**leuS (Leucine--tRNA ligase) in Pseudomonas aeruginosa**

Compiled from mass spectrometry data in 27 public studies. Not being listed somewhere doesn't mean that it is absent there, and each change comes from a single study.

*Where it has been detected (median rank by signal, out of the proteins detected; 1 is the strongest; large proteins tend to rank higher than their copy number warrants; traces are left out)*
• cultured cells (Pseudomonas aeruginosa with Pseudomonas phage phiKZ)	no. 150 of 3000 (2 studies, 130 to 170)
• cultured cells (Pseudomonas aeruginosa with Pseudomonas phage WCHPA-P1)	no. 170 of 3400 (1 study)
• cultured cells	no. 250 of 2600 (21 studies, middle half 180 to 370)
• intracellular in epithelial cells (Pseudomonas aeruginosa with Homo sapiens)	no. 560 of 4200 (1 study)
• pellicle biofilm	no. 400 of 1800 (1 study)

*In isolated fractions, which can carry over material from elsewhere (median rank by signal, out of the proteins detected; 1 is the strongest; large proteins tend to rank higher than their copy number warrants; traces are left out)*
• cultured cells, cell surface	no. 49 of 930 (1 study)
• cultured cells, culture medium	no. 110 of 590 (1 study)
• cultured cells, soluble fraction	no. 300 of 2200 (1 study)
• cultured cells, membranes	no. 660 of 3600 (1 study)

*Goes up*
• nutrient-replete growth vs 48 h nitrogen starvation, in Pseudomonas aeruginosa UCBPP-PA14 cells in MOPS minimal medium: 2.1× (n=4)